## Whole-cell proteome of a Pseudomonas aeruginosa and Achromobacter xylosoxidans co-culture [1-211 of 845]

The cystic fibrosis isolates P. aeruginosa PaII.17 and A. xylosoxidans Ax200 were grown together, and the proteins of the combined cells were identified against both genomes. A. xylosoxidans is an emerging airway pathogen in cystic fibrosis, and co-culture is used here to see how it competes with P. aeruginosa and dampens its virulence.

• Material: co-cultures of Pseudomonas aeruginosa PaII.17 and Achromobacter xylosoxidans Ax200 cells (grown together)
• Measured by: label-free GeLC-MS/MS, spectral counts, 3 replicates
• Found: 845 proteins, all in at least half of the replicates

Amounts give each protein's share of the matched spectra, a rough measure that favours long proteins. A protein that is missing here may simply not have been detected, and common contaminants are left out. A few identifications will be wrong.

| gene or accession | description | organism | abundance (ppm) |
| --- | --- | --- | --- |
| WP_024069397.1 | chaperonin GroEL | Achromobacter xylosoxidans | 30000 |
| WP_006389209.1 | porin | Achromobacter xylosoxidans | 30000 |
| WP_247073226.1 | elongation factor Tu, partial | Pseudomonas aeruginosa | 25000 |
| WP_246892549.1 | GTP-binding protein, partial | Achromobacter xylosoxidans | 20000 |
| WP_020925809.1 | DNA-directed RNA polymerase subunit beta' | Achromobacter xylosoxidans | 17000 |
| WP_006389380.1 | 2-oxoglutarate dehydrogenase E1 component | Achromobacter xylosoxidans | 15000 |
| WP_107316065.1 | molecular chaperone HtpG | Achromobacter xylosoxidans | 14000 |
| WP_107316434.1 | aconitate hydratase AcnA | Achromobacter xylosoxidans | 12000 |
| WP_076468893.1 | flagellin | Achromobacter xylosoxidans | 11000 |
| WP_006384410.1 | azurin | Achromobacter xylosoxidans | 9700 |
| WP_246892710.1 | EF-Tu/IF-2/RF-3 family GTPase, partial | Achromobacter xylosoxidans | 9500 |
| WP_006385522.1 | alcohol dehydrogenase AdhP | Achromobacter xylosoxidans | 9400 |
| WP_110059028.1 | 2-oxoglutarate dehydrogenase complex dihydrolipoyllysine-residue succinyltransferase | Achromobacter xylosoxidans | 9300 |
| WP_020927763.1 | NADP-dependent isocitrate dehydrogenase | Achromobacter xylosoxidans | 8900 |
| arcA | Arginine deiminase | Pseudomonas aeruginosa | 8300 |
| WP_107315947.1 | NADH-quinone oxidoreductase subunit NuoG | Achromobacter xylosoxidans | 7200 |
| WP_043103599.1 | pilin | Pseudomonas aeruginosa | 7200 |
| WP_060720122.1 | phosphoenolpyruvate synthase | Achromobacter xylosoxidans | 7100 |
| WP_020924625.1 | RNA-binding transcriptional accessory protein Tex | Achromobacter xylosoxidans | 7000 |
| oprF | Outer membrane porin F | Pseudomonas aeruginosa | 6700 |
| WP_107316321.1 | acetyl-CoA C-acetyltransferase | Achromobacter xylosoxidans | 6500 |
| WP_053499436.1 | translation initiation factor IF-2 | Achromobacter xylosoxidans | 6400 |
| WP_026384515.1 | amino acid aminotransferase | Achromobacter xylosoxidans | 6400 |
| rpsA | Small ribosomal subunit protein bS1 | Pseudomonas aeruginosa | 6400 |
| WP_020924680.1 | leucyl aminopeptidase | Achromobacter xylosoxidans | 6300 |
| WP_006389750.1 | ATP-dependent protease ATPase subunit HslU | Achromobacter xylosoxidans | 6100 |
| WP_107316710.1 | bifunctional glutamate N-acetyltransferase/amino-acid acetyltransferase ArgJ | Achromobacter xylosoxidans | 5700 |
| WP_020926919.1 | alanine--tRNA ligase | Achromobacter xylosoxidans | 5600 |
| WP_006389678.1 | PLP-dependent aminotransferase family protein | Achromobacter xylosoxidans | 5600 |
| WP_107315954.1 | Rne/Rng family ribonuclease | Achromobacter xylosoxidans | 5500 |
| WP_047992310.1 | cytochrome c | Achromobacter xylosoxidans | 5200 |
| WP_049050832.1 | DNA polymerase I | Achromobacter xylosoxidans | 4900 |
| aceE | Pyruvate dehydrogenase E1 component | Pseudomonas aeruginosa | 4900 |
| WP_246892564.1 | IMP dehydrogenase | Achromobacter xylosoxidans | 4800 |
| rpoB | DNA-directed RNA polymerase subunit beta | Pseudomonas aeruginosa | 4700 |
| WP_020927374.1 | outer membrane protein assembly factor BamA | Achromobacter xylosoxidans | 4500 |
| WP_107316817.1 | Ldh family oxidoreductase | Achromobacter xylosoxidans | 4500 |
| WP_107315655.1 | phosphoribosylformylglycinamidine synthase | Achromobacter xylosoxidans | 4400 |
| WP_054471739.1 | trifunctional transcriptional regulator/proline dehydrogenase/L-glutamate gamma-semialdehyde dehydrogenase | Achromobacter xylosoxidans | 4400 |
| WP_246892583.1 | RNA polymerase sigma factor RpoD | Achromobacter xylosoxidans | 4300 |
| WP_107315625.1 | glutamine-hydrolyzing GMP synthase | Achromobacter xylosoxidans | 4200 |
| pal | Peptidoglycan-associated lipoprotein | Pseudomonas aeruginosa | 4100 |
| WP_107316340.1 | acetylornithine transaminase | Achromobacter xylosoxidans | 4100 |
| WP_006388851.1 | pyruvate kinase | Achromobacter xylosoxidans | 4000 |
| WP_026383558.1 | SurA N-terminal domain-containing protein | Achromobacter xylosoxidans | 4000 |
| WP_038503348.1 | dihydrolipoyllysine-residue acetyltransferase | Achromobacter xylosoxidans | 4000 |
| WP_233436954.1 | alpha-2-macroglobulin | Achromobacter xylosoxidans | 4000 |
| WP_053499500.1 | polyphosphate kinase 2 | Achromobacter xylosoxidans | 3900 |
| WP_006387677.1 | aspartate kinase | Achromobacter xylosoxidans | 3800 |
| WP_246892584.1 | adenylosuccinate synthase | Achromobacter xylosoxidans | 3800 |
| WP_107315683.1 | lysine--tRNA ligase | Achromobacter xylosoxidans | 3700 |
| WP_246892406.1 | HlyD family efflux transporter periplasmic adaptor subunit | Achromobacter xylosoxidans | 3700 |
| WP_107315986.1 | phenylacetic acid degradation protein PaaN | Achromobacter xylosoxidans | 3700 |
| WP_107316551.1 | tetrathionate reductase subunit A | Achromobacter xylosoxidans | 3600 |
| WP_020928274.1 | Hsp20/alpha crystallin family protein | Achromobacter xylosoxidans | 3600 |
| WP_006385299.1 | D-amino acid dehydrogenase | Achromobacter xylosoxidans | 3600 |
| WP_054482398.1 | M3 family metallopeptidase | Achromobacter xylosoxidans | 3500 |
| WP_006388267.1 | ADP-glyceromanno-heptose 6-epimerase | Achromobacter xylosoxidans | 3500 |
| WP_024067752.1 | preprotein translocase subunit SecA | Achromobacter xylosoxidans | 3500 |
| rplY | Large ribosomal subunit protein bL25 | Pseudomonas aeruginosa | 3500 |
| sucD | Succinate--CoA ligase [ADP-forming] subunit alpha | Pseudomonas aeruginosa | 3500 |
| etfB | Electron transfer flavoprotein subunit beta | Pseudomonas aeruginosa | 3500 |
| WP_006386589.1 | Hsp20/alpha crystallin family protein | Achromobacter xylosoxidans | 3400 |
| WP_070781826.1 | dihydroxy-acid dehydratase | Achromobacter xylosoxidans | 3300 |
| WP_107315711.1 | 3-oxoadipyl-CoA thiolase | Achromobacter xylosoxidans | 3200 |
| WP_020928080.1 | cystathionine gamma-synthase family protein | Achromobacter xylosoxidans | 3200 |
| WP_006388000.1 | phenylalanine--tRNA ligase subunit beta | Achromobacter xylosoxidans | 3200 |
| WP_020927330.1 | methyl-accepting chemotaxis protein | Achromobacter xylosoxidans | 3100 |
| WP_024070720.1 | GTP-binding protein | Achromobacter xylosoxidans | 3100 |
| WP_062842580.1 | fatty acid oxidation complex subunit alpha FadB | Pseudomonas aeruginosa | 3000 |
| WP_024068998.1 | molybdopterin-dependent oxidoreductase | Achromobacter xylosoxidans | 3000 |
| WP_076468938.1 | indolepyruvate ferredoxin oxidoreductase family protein | Achromobacter xylosoxidans | 3000 |
| WP_107315999.1 | threonine synthase | Achromobacter xylosoxidans | 3000 |
| icd | Isocitrate dehydrogenase [NADP] | Pseudomonas aeruginosa | 3000 |
| WP_107316110.1 | aminomethyl-transferring glycine dehydrogenase | Achromobacter xylosoxidans | 3000 |
| WP_107316350.1 | leucine--tRNA ligase | Achromobacter xylosoxidans | 3000 |
| WP_026382777.1 | histidinol-phosphate transaminase | Achromobacter xylosoxidans | 3000 |
| WP_247073058.1 | 2-oxoglutarate dehydrogenase complex dihydrolipoyllysine-residue succinyltransferase | Pseudomonas aeruginosa | 2900 |
| WP_054473803.1 | Asp-tRNA(Asn)/Glu-tRNA(Gln) amidotransferase subunit GatA | Achromobacter xylosoxidans | 2900 |
| WP_080911815.1 | ATP-dependent chaperone ClpB | Pseudomonas aeruginosa | 2900 |
| WP_026384258.1 | ribonucleoside triphosphate reductase | Achromobacter xylosoxidans | 2900 |
| WP_054449221.1 | DNA topoisomerase IV subunit B | Achromobacter xylosoxidans | 2900 |
| WP_006388994.1 | bifunctional phosphoribosylaminoimidazolecarboxamide formyltransferase/IMP cyclohydrolase | Achromobacter xylosoxidans | 2800 |
| htpG | Chaperone protein HtpG | Pseudomonas aeruginosa | 2800 |
| WP_246892700.1 | transcription termination factor NusA | Achromobacter xylosoxidans | 2800 |
| WP_107315875.1 | glycine--tRNA ligase subunit beta | Achromobacter xylosoxidans | 2800 |
| WP_107315995.1 | recombinase RecA | Achromobacter xylosoxidans | 2700 |
| WP_107316487.1 | acyl-CoA dehydrogenase | Achromobacter xylosoxidans | 2700 |
| WP_020927375.1 | OmpH family outer membrane protein | Achromobacter xylosoxidans | 2700 |
| WP_058665706.1 | glycine cleavage system aminomethyltransferase GcvT | Achromobacter xylosoxidans | 2700 |
| WP_107316768.1 | bifunctional aconitate hydratase 2/2-methylisocitrate dehydratase | Achromobacter xylosoxidans | 2700 |
| WP_020929012.1 | cytochrome-c oxidase, cbb3-type subunit II | Achromobacter xylosoxidans | 2700 |
| WP_246892677.1 | fumarate hydratase | Achromobacter xylosoxidans | 2600 |
| WP_024070425.1 | SDR family oxidoreductase | Achromobacter xylosoxidans | 2600 |
| WP_029610792.1 | FAD-binding protein | Pseudomonas aeruginosa | 2600 |
| WP_107315704.1 | isoleucine--tRNA ligase | Achromobacter xylosoxidans | 2500 |
| WP_085941718.1 | glutamine-hydrolyzing carbamoyl-phosphate synthase small subunit | Achromobacter xylosoxidans | 2500 |
| WP_107316786.1 | malate synthase G | Achromobacter xylosoxidans | 2400 |
| WP_054497993.1 | Gfo/Idh/MocA family oxidoreductase | Achromobacter xylosoxidans | 2400 |
| WP_020925716.1 | DNA topoisomerase III | Achromobacter xylosoxidans | 2400 |
| ahpC | Alkyl hydroperoxide reductase C | Pseudomonas aeruginosa | 2400 |
| WP_054443159.1 | pitrilysin family protein | Achromobacter xylosoxidans | 2400 |
| WP_031756977.1 | cytochrome-c peroxidase CcpA | Pseudomonas aeruginosa | 2400 |
| WP_107316248.1 | c-type cytochrome | Achromobacter xylosoxidans | 2300 |
| WP_107315964.1 | CoA transferase subunit A | Achromobacter xylosoxidans | 2300 |
| WP_107315914.1 | serine--tRNA ligase | Achromobacter xylosoxidans | 2300 |
| WP_192888248.1 | oxygen-independent coproporphyrinogen III oxidase | Achromobacter xylosoxidans | 2300 |
| WP_024069991.1 | beta-ketothiolase BktB | Achromobacter xylosoxidans | 2300 |
| WP_246892576.1 | DUF4148 domain-containing protein | Achromobacter xylosoxidans | 2200 |
| WP_026384878.1 | phosphoribosylamine--glycine ligase | Achromobacter xylosoxidans | 2100 |
| WP_233436978.1 | BREX system P-loop protein BrxC | Achromobacter xylosoxidans | 2100 |
| WP_024070409.1 | fumarylacetoacetase | Achromobacter xylosoxidans | 2100 |
| WP_020924869.1 | dihydrodipicolinate synthase family protein | Achromobacter xylosoxidans | 2100 |
| WP_026383472.1 | DNA topoisomerase IV subunit A | Achromobacter xylosoxidans | 2100 |
| WP_054498279.1 | glutamate--tRNA ligase | Achromobacter xylosoxidans | 2000 |
| katA | Catalase A | Pseudomonas aeruginosa | 2000 |
| WP_246892419.1 | chemotaxis protein CheA | Achromobacter xylosoxidans | 2000 |
| WP_054481236.1 | YbhB/YbcL family Raf kinase inhibitor-like protein | Achromobacter xylosoxidans | 1900 |
| WP_006384017.1 | 2-hydroxyacid dehydrogenase | Achromobacter xylosoxidans | 1900 |
| WP_246892442.1 | chromosome segregation protein SMC | Achromobacter xylosoxidans | 1900 |
| WP_053501352.1 | acetate--CoA ligase | Achromobacter xylosoxidans | 1900 |
| WP_006383965.1 | ABC transporter substrate-binding protein | Achromobacter xylosoxidans | 1800 |
| WP_006388771.1 | dihydroorotase | Achromobacter xylosoxidans | 1800 |
| WP_107316852.1 | membrane protein insertase YidC | Achromobacter xylosoxidans | 1800 |
| WP_107316426.1 | NAD-dependent succinate-semialdehyde dehydrogenase | Achromobacter xylosoxidans | 1800 |
| WP_107316689.1 | ABC transporter substrate-binding protein | Achromobacter xylosoxidans | 1800 |
| WP_020924646.1 | 2-methylcitrate synthase | Achromobacter xylosoxidans | 1700 |
| WP_054498435.1 | ATP phosphoribosyltransferase regulatory subunit | Achromobacter xylosoxidans | 1700 |
| arcC | Carbamate kinase | Pseudomonas aeruginosa | 1700 |
| ppsA | Phosphoenolpyruvate synthase | Pseudomonas aeruginosa | 1700 |
| WP_054484958.1 | acetyl-CoA hydrolase/transferase family protein | Achromobacter xylosoxidans | 1700 |
| glnA | Glutamine synthetase | Pseudomonas aeruginosa | 1700 |
| WP_006386771.1 | uroporphyrinogen decarboxylase | Achromobacter xylosoxidans | 1700 |
| WP_076471989.1 | gephyrin-like molybdotransferase Glp | Achromobacter xylosoxidans | 1700 |
| WP_054448104.1 | isoaspartyl peptidase/L-asparaginase | Achromobacter xylosoxidans | 1600 |
| WP_006384286.1 | glutathione-disulfide reductase | Achromobacter xylosoxidans | 1600 |
| aotJ | L-arginine-binding protein | Pseudomonas aeruginosa | 1600 |
| WP_054485486.1 | glyoxylate/hydroxypyruvate reductase A | Achromobacter xylosoxidans | 1600 |
| WP_104413973.1 | multidrug efflux RND transporter periplasmic adaptor subunit AxyX | Achromobacter xylosoxidans | 1600 |
| WP_107316361.1 | molybdate ABC transporter substrate-binding protein | Achromobacter xylosoxidans | 1600 |
| WP_054443669.1 | SDR family oxidoreductase | Achromobacter xylosoxidans | 1600 |
| WP_026382595.1 | cell division protein ZipA C-terminal FtsZ-binding domain-containing protein | Achromobacter xylosoxidans | 1600 |
| WP_107316028.1 | carbonic anhydrase | Achromobacter xylosoxidans | 1600 |
| WP_006387857.1 | outer membrane protein assembly factor BamB | Achromobacter xylosoxidans | 1600 |
| WP_020926210.1 | signal recognition particle protein | Achromobacter xylosoxidans | 1600 |
| WP_024067605.1 | TonB-dependent receptor | Achromobacter xylosoxidans | 1600 |
| WP_246892641.1 | DUF262 domain-containing protein | Achromobacter xylosoxidans | 1600 |
| WP_107316422.1 | 3-hydroxyacyl-CoA dehydrogenase/enoyl-CoA hydratase family protein | Achromobacter xylosoxidans | 1600 |
| WP_020925383.1 | phosphoglycerate dehydrogenase | Achromobacter xylosoxidans | 1600 |
| WP_031755825.1 | isocitrate lyase | Pseudomonas aeruginosa | 1500 |
| WP_020927376.1 | UDP-3-O-(3-hydroxymyristoyl)glucosamine N-acyltransferase | Achromobacter xylosoxidans | 1500 |
| WP_049054088.1 | amidase | Achromobacter xylosoxidans | 1500 |
| WP_107315906.1 | DEAD/DEAH box helicase | Achromobacter xylosoxidans | 1500 |
| WP_107316315.1 | DUF1840 domain-containing protein | Achromobacter xylosoxidans | 1500 |
| WP_107316537.1 | dihydrolipoyl dehydrogenase | Achromobacter xylosoxidans | 1500 |
| WP_107316578.1 | 23S rRNA (uracil(1939)-C(5))-methyltransferase RlmD | Achromobacter xylosoxidans | 1500 |
| WP_107316644.1 | BBE domain-containing protein | Achromobacter xylosoxidans | 1500 |
| WP_006389822.1 | GNAT family N-acetyltransferase | Achromobacter xylosoxidans | 1500 |
| WP_246892448.1 | methyl-accepting chemotaxis protein | Achromobacter xylosoxidans | 1400 |
| WP_107315919.1 | 3-hydroxybutyrate dehydrogenase | Achromobacter xylosoxidans | 1400 |
| WP_107315527.1 | cytochrome b/b6 domain-containing protein | Achromobacter xylosoxidans | 1400 |
| WP_107316114.1 | homogentisate 1,2-dioxygenase | Achromobacter xylosoxidans | 1400 |
| WP_054471214.1 | uroporphyrinogen-III C-methyltransferase | Achromobacter xylosoxidans | 1400 |
| WP_202730387.1 | DUF4148 domain-containing protein | Achromobacter xylosoxidans | 1400 |
| WP_107316828.1 | FtsH protease activity modulator HflK | Achromobacter xylosoxidans | 1400 |
| WP_054484670.1 | 23S rRNA pseudouridine(2605) synthase RluB | Achromobacter xylosoxidans | 1400 |
| argS | Arginine--tRNA ligase | Pseudomonas aeruginosa | 1400 |
| WP_246892577.1 | bifunctional UDP-N-acetylmuramoyl-L-alanyl-D-glutamate--2,6-diaminopimelate ligase MurE/UDP-N-acetylmuramoyl-tripeptide--D-alanyl-D-alanine ligase MurF | Achromobacter xylosoxidans | 1400 |
| WP_031756342.1 | ribonucleoside-diphosphate reductase subunit alpha | Pseudomonas aeruginosa | 1400 |
| acnA | Aconitate hydratase A | Pseudomonas aeruginosa | 1400 |
| WP_107315981.1 | peroxiredoxin | Achromobacter xylosoxidans | 1400 |
| WP_020927002.1 | chorismate synthase | Achromobacter xylosoxidans | 1300 |
| WP_107316296.1 | glutamine--fructose-6-phosphate transaminase (isomerizing) | Achromobacter xylosoxidans | 1300 |
| WP_233436936.1 | succinyl-diaminopimelate desuccinylase | Achromobacter xylosoxidans | 1300 |
| fabG | 3-oxoacyl-[acyl-carrier-protein] reductase FabG | Pseudomonas aeruginosa | 1300 |
| oprI | Major outer membrane lipoprotein | Pseudomonas aeruginosa | 1300 |
| WP_038502693.1 | MltA domain-containing protein | Achromobacter xylosoxidans | 1300 |
| WP_035181018.1 |  | Achromobacter xylosoxidans | 1300 |
| WP_054481770.1 | alpha/beta fold hydrolase | Achromobacter xylosoxidans | 1300 |
| WP_033940985.1 | leucyl aminopeptidase | Pseudomonas aeruginosa | 1300 |
| WP_054447623.1 | amidase | Achromobacter xylosoxidans | 1300 |
| WP_246892437.1 | alpha-hydroxy acid oxidase | Achromobacter xylosoxidans | 1300 |
| pilJ | Protein PilJ | Pseudomonas aeruginosa | 1200 |
| WP_020925850.1 | saccharopine dehydrogenase C-terminal domain-containing protein | Achromobacter xylosoxidans | 1200 |
| WP_054473202.1 | MetQ/NlpA family ABC transporter substrate-binding protein | Achromobacter xylosoxidans | 1200 |
| WP_054505703.1 | AglZ/HisF2 family acetamidino modification protein | Achromobacter xylosoxidans | 1200 |
| WP_020925270.1 | carbohydrate kinase family protein | Achromobacter xylosoxidans | 1200 |
| WP_053500629.1 | peptidylprolyl isomerase | Achromobacter xylosoxidans | 1200 |
| lysS | Lysine--tRNA ligase | Pseudomonas aeruginosa | 1200 |
| WP_038502736.1 | TIM44-like domain-containing protein | Achromobacter xylosoxidans | 1200 |
| WP_107315965.1 | aminopeptidase P family protein | Achromobacter xylosoxidans | 1200 |
| infB | Translation initiation factor IF-2 | Pseudomonas aeruginosa | 1200 |
| WP_020929086.1 | 3-hydroxyacyl-CoA dehydrogenase NAD-binding domain-containing protein | Achromobacter xylosoxidans | 1200 |
| WP_006389931.1 | response regulator | Achromobacter xylosoxidans | 1200 |
| WP_020924756.1 | multidrug efflux RND transporter outer membrane subunit OprZ | Achromobacter xylosoxidans | 1200 |
| WP_107316821.1 | tartrate dehydrogenase | Achromobacter xylosoxidans | 1200 |
| WP_107315449.1 | 3-deoxy-7-phosphoheptulonate synthase | Achromobacter xylosoxidans | 1200 |
| WP_080911876.1 | type 4a pilus secretin PilQ | Pseudomonas aeruginosa | 1200 |
| WP_107316837.1 | M48 family metallopeptidase | Achromobacter xylosoxidans | 1200 |
| rpsP | Small ribosomal subunit protein bS16 | Pseudomonas aeruginosa | 1200 |
| WP_024068214.1 | dienelactone hydrolase family protein | Achromobacter xylosoxidans | 1200 |
| fba | Fructose-bisphosphate aldolase | Pseudomonas aeruginosa | 1200 |
| WP_107315705.1 | tripartite tricarboxylate transporter substrate binding protein | Achromobacter xylosoxidans | 1200 |
| WP_006385627.1 | D-xylose ABC transporter substrate-binding protein | Achromobacter xylosoxidans | 1100 |
| WP_107316117.1 | redox-regulated ATPase YchF | Achromobacter xylosoxidans | 1100 |
| aspC | Aspartate aminotransferase | Pseudomonas aeruginosa | 1100 |
| WP_107316089.1 | Fe/S-dependent 2-methylisocitrate dehydratase AcnD | Achromobacter xylosoxidans | 1100 |
| WP_107316367.1 | cytochrome c oxidase accessory protein CcoG | Achromobacter xylosoxidans | 1100 |
| WP_054496972.1 | pentapeptide MXKDX repeat protein | Achromobacter xylosoxidans | 1100 |
| rpmG | Large ribosomal subunit protein bL33 | Pseudomonas aeruginosa | 1100 |
| accC | Biotin carboxylase | Pseudomonas aeruginosa | 1100 |

The most abundant proteins are mostly A. xylosoxidans ones, such as its porin, GroEL, HtpG and flagellin. P. aeruginosa proteins, including arginine deiminase, pilin, OprF and ribosomal protein S1, rank lower. Each protein is counted in a mixed sample, so its level partly reflects how much of each species was present.